UGT71C2 (UDP-glycosyltransferase 71C2) in Arabidopsis thaliana [O82382]

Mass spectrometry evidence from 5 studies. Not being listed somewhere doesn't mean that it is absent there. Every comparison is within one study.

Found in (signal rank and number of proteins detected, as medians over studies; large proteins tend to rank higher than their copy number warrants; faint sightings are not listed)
root	no. 1400 of 7600 (3 studies, 1000 to 4800)
seedling	no. 4200 of 6100 (1 study)

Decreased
roots of 11-day-old Arabidopsis thaliana seedlings | 10 mM KNO3 vs 1 mM KNO3, in anac mutant | 1.6× (n=3)
Arabidopsis thaliana plants | carbon starvation vs control with carbon, in atg7 knockout | 3.2× (n=4)